**TACC2 (Transforming acidic coiled-coil-containing protein 2) in Homo sapiens [O95359] (entries 1 to 252 of 505)**

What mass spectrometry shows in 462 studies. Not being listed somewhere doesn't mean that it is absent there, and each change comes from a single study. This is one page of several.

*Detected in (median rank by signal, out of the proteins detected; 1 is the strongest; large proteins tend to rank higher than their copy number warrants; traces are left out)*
BeWo b30 cells [rank 330 of 4000 (1 study)]
HCCLM3 cells [rank 560 of 5800 (1 study)]
right atrium [rank 540 of 5200 (2 studies, 280 to 800)]
cultured breast cell line [rank 630 of 6900 (1 study)]
SK-BR-3 cells [rank 570 of 5600 (3 studies, 400 to 1500)]
A549-hACE2 cells [rank 650 of 6700 (1 study)]
A549-hACE2 cells (Homo sapiens with Severe acute respiratory syndrome coronavirus 2) [rank 650 of 6700 (1 study)]
LS180 cells [rank 1000 of 11000 (1 study)]
thyroid gland [rank 670 of 4000 (1 study)]
left atrium [rank 790 of 5300 (1 study)]
mammary xenograft tumor (Homo sapiens with Mus musculus) [rank 1000 of 8100 (1 study)]
KM12L4a cells [rank 890 of 5600 (1 study)]
urothelial cells [rank 1000 of 7500 (1 study)]
alveolar type 2 epithelial cells [rank 620 of 2600 (1 study)]
urothelial cells (Homo sapiens with BK polyomavirus) [rank 1100 of 7500 (1 study)]
epidermis [rank 640 of 2400 (2 studies, 100 to 1200)]
HaCaT cells (Homo sapiens with Human alphaherpesvirus 1) [rank 980 of 5800 (1 study)]
femoral artery [rank 800 of 3600 (1 study)]
LNCaP AI cells [rank 1100 of 6700 (1 study)]
NCI-H292 cells [rank 1100 of 6000 (1 study)]
esophagus [rank 960 of 4600 (4 studies, 390 to 3600)]
Panc-1 cells [rank 1100 of 5900 (7 studies, 860 to 2000)]
interventricular septum [rank 1100 of 5400 (1 study)]
trophoblast stem cells [rank 1100 of 5200 (2 studies, 170 to 2000)]
outer foreskin [rank 380 of 600 (1 study)]
inner foreskin [rank 390 of 580 (1 study)]
LS1034 cells [rank 1500 of 7900 (1 study)]
iPSC-derived neuronal cells [rank 1500 of 7600 (1 study)]
heart left ventricle [rank 970 of 3100 (5 studies, 84 to 1600)]
A549-ACE2 cells [rank 1400 of 6000 (2 studies, 960 to 1800)]
A549-ACE2 cells (Homo sapiens with Severe acute respiratory syndrome coronavirus 2) [rank 1400 of 6000 (2 studies, 930 to 1800)]
head and neck squamous cell carcinoma tumor [rank 1700 of 9200 (1 study)]
muscle-tendon tissue [rank 990 of 3000 (1 study)]
NCI-H1975 cells [rank 1600 of 7900 (1 study)]
HaCaT cells [rank 1400 of 5800 (5 studies, 790 to 3100)]
GP2d cells [rank 1500 of 6200 (1 study)]
COR-L24 cells [rank 1700 of 8500 (1 study)]
iPSC-derived retinal pigment epithelium [rank 1700 of 7600 (1 study)]
MFM223 and MDA-MB-231 cells [rank 1600 of 6900 (1 study)]
trophectoderm-like cells [rank 1800 of 8600 (1 study)]
thoracic aorta [rank 1700 of 6800 (1 study)]
epidermis of skin equivalent [rank 1200 of 3700 (1 study)]
TT cells [rank 1800 of 8100 (1 study)]
fibroblasts (Homo sapiens with human cytomegalovirus) [rank 1700 of 6600 (1 study)]
iPSC-derived cortical neurons [rank 1400 of 4600 (1 study)]
skin [rank 1200 of 3400 (7 studies, 670 to 2200)]
KM12SM cells [rank 1700 of 6700 (1 study)]
BxPC-3 cells [rank 1200 of 3400 (2 studies)]
bronchial epithelial cells [rank 1600 of 5500 (1 study)]
pluripotent stem cell-derived neurons [rank 1400 of 4100 (1 study)]
A549 cells [rank 1800 of 6300 (26 studies, middle half 1400 to 2500)]
bone marrow mesenchymal stromal cells [rank 1700 of 5800 (1 study)]
colorectal cancer organoids [rank 1800 of 6200 (1 study)]
stratum corneum [rank 1300 of 3500 (1 study)]
tear fluid [rank 1300 of 3100 (3 studies, 1200 to 1800)]
hippocampal graft (Homo sapiens with Mus musculus) [rank 2000 of 7600 (1 study)]
colon goblet cells [rank 1900 of 6800 (1 study)]
bronchial epithelial cells (Homo sapiens with Severe acute respiratory syndrome-related coronavirus) [rank 1700 of 5400 (1 study)]
urine [rank 960 of 1700 (2 studies, 470 to 1500)]
organotypic epidermis [rank 1900 of 6700 (1 study)]
A549-ACE2 cells (Homo sapiens with Severe acute respiratory syndrome-related coronavirus) [rank 1800 of 5700 (1 study)]
MCF7 and T47D cells [rank 2100 of 7400 (1 study)]
iPSC-derived neural cells [rank 2200 of 8300 (1 study)]
induced neurons [rank 2000 of 6700 (4 studies, 1200 to 3400)]
prostate cancer cells [rank 2200 of 8400 (2 studies, 860 to 3600)]
placental villi (Homo sapiens with Zika virus) [rank 1400 of 3200 (1 study)]
mesenchymal stem cells [rank 2000 of 6800 (1 study)]
epithelial cells [rank 1300 of 2900 (1 study)]
nasal secretions [rank 930 of 1400 (1 study)]
placental villi [rank 1400 of 3200 (1 study)]
bronchial epithelial cells (Homo sapiens with Severe acute respiratory syndrome coronavirus 2) [rank 1900 of 5400 (1 study)]
synovial fibroblasts [rank 2000 of 6000 (1 study)]
MCF10A cells [rank 2100 of 6800 (6 studies, 1300 to 3200)]
transplanted colon organoids [rank 1800 of 4700 (1 study)]
HFFF-TERT fibroblasts (Homo sapiens with Human betaherpesvirus 5) [rank 2200 of 7000 (2 studies, 1100 to 3200)]
WM239A cells [rank 2200 of 7200 (1 study)]
BT40 cells [rank 1800 of 4600 (1 study)]
skeletal muscle fibers [rank 1300 of 2400 (4 studies, 730 to 1400)]
SUM159PT cells [rank 2100 of 6400 (3 studies, 1500 to 3000)]
pancreatic cancer cells [rank 2100 of 6300 (1 study)]
skeletal muscle [rank 1400 of 2800 (10 studies, middle half 1100 to 2000)]
K029A cells [rank 2100 of 6300 (1 study)]
A549 cells (Homo sapiens with Severe acute respiratory syndrome coronavirus 2) [rank 1700 of 4100 (4 studies, 1500 to 2100)]
pancreatic cancer cell lines [rank 1600 of 3500 (1 study)]
RERF-LC-KJ cells [rank 1500 of 3300 (1 study)]
colorectal tumor [rank 2100 of 6100 (3 studies, 140 to 3300)]
renal proximal tubular epithelial cells [rank 2400 of 7500 (1 study)]
BT-549 cells [rank 2300 of 7000 (3 studies, 2000 to 2700)]
left ventricle [rank 1900 of 5000 (5 studies, 780 to 3600)]
fibroblasts (Homo sapiens with Murine respirovirus) [rank 2400 of 7300 (1 study)]
HPAF-II cells [rank 1900 of 4900 (1 study)]
Hs 578T cells [rank 2100 of 5500 (1 study)]
KM12 cells [rank 2100 of 5500 (2 studies)]
mammary epithelial and breast cancer cell lines [rank 1800 of 4300 (1 study)]
heart [rank 1800 of 4200 (3 studies, 560 to 2600)]
SK-MEL-147 cells [rank 2500 of 8000 (1 study)]
sperm [rank 2300 of 6800 (2 studies, 1900 to 2700)]
HFFF2 cells (Homo sapiens with Human betaherpesvirus 5) [rank 2300 of 6800 (1 study)]
parietal cortex [rank 1700 of 3700 (1 study)]
renal proximal tubular epithelial cells (Homo sapiens with BK polyomavirus) [rank 2500 of 7500 (1 study)]
colon [rank 2000 of 4400 (6 studies, 1600 to 3500)]
SK-N-BE(2) cells (Homo sapiens with Human alphaherpesvirus 3) [rank 2200 of 5600 (1 study)]
GSC456 glioblastoma stem cells [rank 2500 of 7000 (1 study)]
intestine [rank 1400 of 2200 (1 study)]
HBEC3-KT cells [rank 2000 of 4600 (1 study)]
KM12C cells [rank 2500 of 6800 (1 study)]
breast tumor [rank 2100 of 4900 (3 studies, 410 to 2400)]
lung microvascular endothelial cells [rank 2000 of 4600 (1 study)]
SK-MEL-28 cells [rank 3100 of 11000 (1 study)]
PANC-1 and stellate cell co-culture [rank 1400 of 2200 (1 study)]
Caco-2 cells (Homo sapiens with Severe acute respiratory syndrome coronavirus 2) [rank 2200 of 5100 (4 studies, 800 to 3100)]
type 2 skeletal muscle fibers [rank 1300 of 1900 (1 study)]
soleus muscle [rank 2100 of 4700 (2 studies, 1900 to 2200)]
cultured cancer cells [rank 2800 of 8300 (1 study)]
BLM cells [rank 2700 of 7700 (1 study)]
MDA-MB-468 cells [rank 2500 of 6700 (3 studies, 1700 to 3000)]
skin organoid epidermis [rank 2600 of 7100 (1 study)]
epithelium overlying fibroblastic foci [rank 1600 of 2500 (1 study)]
iPSC-derived neurons [rank 2600 of 6900 (5 studies, 1900 to 3500)]
THP-1 macrophages (Homo sapiens with Vaccinia virus) [rank 2700 of 7200 (1 study)]
esophageal epithelium [rank 1600 of 2500 (1 study)]
nasal epithelium ALI culture [rank 2100 of 4300 (1 study)]
OVCAR-3 cells [rank 2500 of 6000 (2 studies, 1300 to 3700)]
embryonic stem cells [rank 2900 of 8000 (4 studies, 2200 to 3500)]
Mast97 cells [rank 3000 of 8700 (1 study)]
MDA-MB-231 cells [rank 2600 of 6300 (12 studies, middle half 2100 to 3500)]
lung [rank 3100 of 8800 (3 studies, 2500 to 3400)]
colon submucosa/wall [rank 1800 of 3000 (1 study)]
EA.hy926 cells [rank 2900 of 7900 (2 studies, 2500 to 3300)]
hCMEC/D3 cells [rank 2400 of 5500 (2 studies, 1500 to 3300)]
1321N1 cells [rank 3400 of 11000 (1 study)]
DLD-1 cells [rank 2500 of 5600 (6 studies, 1200 to 4300)]
H9 embryonic stem cells [rank 2200 of 4600 (1 study)]
nasal epithelium ALI culture (Homo sapiens with Severe acute respiratory syndrome coronavirus 2) [rank 2200 of 4300 (1 study)]
MDA-MB-231-LM2 cells [rank 2500 of 5600 (1 study)]
A549 cells (Homo sapiens with Influenza A virus) [rank 2800 of 7100 (4 studies, 1500 to 3200)]
prostate cancer organoids [rank 2900 of 7100 (1 study)]
HPAC cells [rank 2700 of 6100 (1 study)]
luminal progenitor cells [rank 2600 of 5800 (1 study)]
SK-N-BE(2) cells [rank 2500 of 5600 (1 study)]
RPMI 8226 cells [rank 2400 of 4900 (1 study)]
MAST109 cells [rank 3200 of 8700 (1 study)]
H1944 cells [rank 1800 of 2700 (1 study)]
fibroblasts [rank 2900 of 7000 (2 studies, 2300 to 3500)]
HFFF-TERT fibroblasts (Homo sapiens with human cytomegalovirus) [rank 2600 of 5800 (1 study)]
NCI-H1568 cells [rank 3000 of 7200 (1 study)]
colon organoids [rank 3000 of 7500 (1 study)]
kidney tubular epithelial cells [rank 3400 of 9200 (1 study)]
myocardium [rank 2800 of 6000 (1 study)]
HFFF-TERT fibroblasts [rank 3000 of 6900 (2 studies, 2200 to 3700)]
keratinocytes [rank 2400 of 4300 (3 studies, 1400 to 3300)]
SW620 cells [rank 3100 of 7300 (2 studies, 2700 to 3500)]
HT-1080 cells [rank 3300 of 8200 (3 studies, 2200 to 3700)]
Huh1 cells [rank 2800 of 5900 (2 studies, 1500 to 4100)]
LM2 cells [rank 3200 of 7400 (1 study)]
PSN1 cells [rank 3500 of 8900 (1 study)]
craniopharyngioma [rank 2700 of 5300 (1 study)]
fibroblasts (Homo sapiens with Human betaherpesvirus 5) [rank 3100 of 6900 (1 study)]
anterior lens capsule [rank 2700 of 5500 (1 study)]
neural progenitor cells [rank 3200 of 7500 (2 studies, 2500 to 4000)]
lung tumor [rank 3000 of 6600 (3 studies, 2400 to 4600)]
cortical organoids [rank 2900 of 6100 (1 study)]
iPSC-derived cardiomyocytes [rank 2900 of 6100 (6 studies, 1800 to 3900)]
tumor [rank 3000 of 6200 (1 study)]
gastric cancer cell lines [rank 3300 of 7500 (1 study)]
HFFF-TERT fibroblasts (Homo sapiens with Vaccinia virus) [rank 3200 of 6900 (2 studies, 2400 to 3900)]
KCNR cells [rank 3600 of 8700 (1 study)]
HCT116 cells [rank 3300 of 7400 (11 studies, middle half 3100 to 4000)]
Capan-2 cells [rank 2700 of 4900 (1 study)]
RKO cells [rank 3200 of 7000 (5 studies, 2500 to 3500)]
liver spheroids [rank 3000 of 5900 (1 study)]
DU145 cells [rank 3000 of 6200 (2 studies, 2300 to 3700)]
LNCaP cells [rank 3100 of 6300 (5 studies, 2700 to 4100)]
PC-3 cells [rank 3300 of 7200 (4 studies, 3000 to 5300)]
giant cell tumor of bone cells [rank 3300 of 7000 (1 study)]
LS174T cells [rank 2700 of 4700 (2 studies, 1700 to 3700)]
AsPC-1 cells [rank 3300 of 6700 (1 study)]
SNU-C5 cells (Homo sapiens with Escherichia coli) [rank 3800 of 9100 (1 study)]
SNU-C5 cells [rank 3600 of 8000 (1 study)]
NB1 cells [rank 3600 of 8300 (2 studies, 2400 to 4900)]
A549 cells (Homo sapiens with Influenza B virus) [rank 2900 of 5300 (1 study)]
cardiac organoids [rank 3300 of 6600 (1 study)]
OE33 cells [rank 2500 of 3700 (1 study)]
iPSC-derived astrocytes (Homo sapiens with JC polyomavirus) [rank 3600 of 7600 (1 study)]
kidney [rank 3300 of 6400 (1 study)]
HepG2 cells [rank 3400 of 6900 (10 studies, middle half 3000 to 4600)]
Caco-2 cells [rank 3000 of 5200 (5 studies, 430 to 3500)]
BT-474 cells [rank 3100 of 5600 (3 studies, 2500 to 3900)]
ovarian clear cell carcinoma cells [rank 3200 of 6100 (1 study)]
cancer cell lines [rank 3400 of 6900 (2 studies, 2900 to 4000)]
pancreatic islets [rank 3400 of 6900 (1 study)]
VCaP cells [rank 3500 of 7100 (1 study)]
stem cell-derived cerebral organoids [rank 3100 of 5600 (1 study)]
HFFF2 cells [rank 3400 of 6700 (1 study)]
MEL202 R625G-DEG cells [rank 3700 of 7900 (1 study)]
SW1463 cells [rank 3900 of 8600 (1 study)]
stem cell-derived islets [rank 2900 of 4700 (1 study)]
A549 cells (Homo sapiens with Human adenovirus C serotype 5) [rank 3100 of 5600 (1 study)]
NCI-H2030 cells [rank 3300 of 6200 (1 study)]
A375 cells [rank 3500 of 6800 (7 studies, 560 to 3900)]
PNT1A cells [rank 3100 of 5300 (1 study)]
LPS141 cells [rank 3900 of 8200 (1 study)]
A431 cells [rank 3800 of 8000 (2 studies, 2800 to 4800)]
EGI-1 cells [rank 3300 of 5800 (1 study)]
MIA PaCa-2 cells [rank 3600 of 6800 (5 studies, 3000 to 4700)]
KGN cells [rank 2800 of 4100 (1 study)]
HEK293T cells [rank 3700 of 7300 (8 studies, middle half 2500 to 4600)]
Calu-3 cells (Homo sapiens with Severe acute respiratory syndrome coronavirus 2) [rank 3800 of 7400 (1 study)]
prefrontal cortex [rank 4100 of 8500 (1 study)]
adrenal gland [rank 3500 of 6300 (1 study)]
MCF-7 cells [rank 3800 of 7300 (12 studies, middle half 2700 to 4000)]
HUVEC [rank 4100 of 8500 (3 studies, 3600 to 5400)]
cerebral organoids [rank 3700 of 7200 (4 studies, 2700 to 3900)]
UM-UC-3 cells [rank 3200 of 5200 (1 study)]
patient-derived tumoroids [rank 3600 of 6600 (1 study)]
SW480 cells [rank 3700 of 6900 (5 studies, 3500 to 5800)]
HAP1 cells [rank 3800 of 7100 (5 studies, 3500 to 5900)]
143B cells [rank 3000 of 4500 (1 study)]
OVCAR-8 cells [rank 3600 of 6600 (1 study)]
Calu-3 cells [rank 3800 of 7400 (1 study)]
pancreatic stroma [rank 3300 of 5300 (1 study)]
SW1990 cells [rank 3800 of 7000 (1 study)]
T47D cells [rank 3400 of 5600 (3 studies, 2100 to 3700)]
colon mucosa [rank 2900 of 4200 (1 study)]
A375R cells [rank 3400 of 5600 (1 study)]
HT-29 cells [rank 4100 of 8300 (4 studies, 3100 to 5000)]
ovarian tumor [rank 3900 of 7300 (1 study)]
22Rv1 cells [rank 3600 of 6300 (4 studies, 1900 to 4300)]
TIG-3 cells [rank 3700 of 6700 (1 study)]
hippocampus [rank 3300 of 5300 (1 study)]
hTERT RPE-1 cells [rank 4000 of 7800 (2 studies, 3200 to 4800)]
SNU-423 cells [rank 3700 of 6600 (1 study)]
intestinal organoid monolayers (Homo sapiens with microbial community) [rank 3600 of 6300 (1 study)]
colorectal adenoma [rank 3600 of 6300 (2 studies, 3300 to 3900)]
Hep3B2.1-7 cells [rank 3700 of 6600 (1 study)]
OV81.2 cells [rank 3900 of 7200 (1 study)]
osteosarcoma cells [rank 3900 of 7100 (1 study)]
MD55A3 cells [rank 4100 of 7700 (1 study)]
articular chondrocytes [rank 4000 of 7200 (1 study)]
Ishikawa cells [rank 3900 of 6800 (1 study)]
induced pluripotent stem cells [rank 4200 of 7800 (11 studies, middle half 3800 to 4300)]
Huh7 cells [rank 4400 of 8500 (4 studies, 3100 to 5400)]
BT-20 cells [rank 4300 of 8100 (1 study)]
HPNE cells [rank 3400 of 4900 (1 study)]
kidney endothelial cells [rank 4400 of 8500 (1 study)]
UT-7 cells [rank 3700 of 5900 (1 study)]
lung endothelial cells [rank 4500 of 8500 (1 study)]
embryoid bodies [rank 4200 of 7200 (1 study)]
CA1 region of hippocampus [rank 3600 of 5300 (1 study)]
choroid plexus organoids [rank 3900 of 6300 (1 study)]
SIG-M5 cells [rank 3800 of 5800 (1 study)]
brain organoids (Homo sapiens with Oropouche virus) [rank 3600 of 5200 (1 study)]